# Ingression protein 1 (INN1), Saccharomyces cerevisiae

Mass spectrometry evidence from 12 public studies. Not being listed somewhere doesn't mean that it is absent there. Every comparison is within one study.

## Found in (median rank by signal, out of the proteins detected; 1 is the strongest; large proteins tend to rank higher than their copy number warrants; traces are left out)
• cultured cells: no. 2400 of 4000 (7 studies, 1200 to 3100)

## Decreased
• oleate vs glucose as carbon source [whole cells of Saccharomyces cerevisiae strain BY4741]: 2x (n=4)

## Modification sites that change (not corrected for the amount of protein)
• S364 phosphorylation (P53901): nitrogen starvation vs exponential growth, wild type [Saccharomyces cerevisiae wild-type cells grown in synthetic dextrose complete medium]: 1.5x higher (n=6)
• S367 phosphorylation (P53901): nitrogen starvation vs exponential growth, wild type [Saccharomyces cerevisiae wild-type cells grown in synthetic dextrose complete medium]: 2x higher (n=6)
• S372 phosphorylation (P53901): heat shock vs exponential growth, both untreated [Saccharomyces cerevisiae cells grown in SD medium]: 3.1x lower (n=3)
• S376 phosphorylation (P53901): 8 days of starvation vs exponential growth, both untreated [Saccharomyces cerevisiae cells grown in SD medium]: 5.5x lower (n=3)
• S376 phosphorylation (P53901): starvation vs exponential growth [Saccharomyces cerevisiae BY4741 cells]: 21x lower (n=2)
• S388 phosphorylation (P53901): rapamycin for 1 h vs untreated, in npr1 deletion cells [Saccharomyces cerevisiae cells grown in synthetic dextrose complete medium]: 1.7x lower (n=3)
• S392 phosphorylation (P53901): rapamycin for 1 h vs untreated, in npr1 deletion cells [Saccharomyces cerevisiae cells grown in synthetic dextrose complete medium]: 1.8x lower (n=3)
• S392 phosphorylation (P53901): heat shock vs exponential growth, both untreated [Saccharomyces cerevisiae cells grown in SD medium]: 5.3x lower (n=3)
• S392 phosphorylation (P53901): nitrogen starvation vs exponential growth, wild type [Saccharomyces cerevisiae wild-type cells grown in synthetic dextrose complete medium]: 1.6x lower (n=6)
• S396 and/or S398 phosphorylation (P53901): starvation vs exponential growth [Saccharomyces cerevisiae BY4741 cells]: quantified only in Exponential (n=2)
• S398 phosphorylation (P53901): rapamycin for 1 h vs untreated, in npr1 deletion cells [Saccharomyces cerevisiae cells grown in synthetic dextrose complete medium]: 3.3x higher (n=3)
• S398 phosphorylation (P53901): nitrogen starvation vs exponential growth, wild type [Saccharomyces cerevisiae wild-type cells grown in synthetic dextrose complete medium]: 4.1x higher (n=6)